== transcriptional activator protein Pur-beta (XP_015128744.2) in Gallus gallus ==

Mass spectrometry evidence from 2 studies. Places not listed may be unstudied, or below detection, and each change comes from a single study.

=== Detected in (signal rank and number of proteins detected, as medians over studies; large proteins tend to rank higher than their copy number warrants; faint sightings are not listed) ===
- DF-1 cells: #920 of 2800 (1 study)
- upper beak epithelium: #770 of 1500 (1 study)
- DF-1 cells (Gallus gallus with Infectious bursal disease virus): #1100 of 2900 (1 study)
- egg tooth: #920 of 1400 (1 study)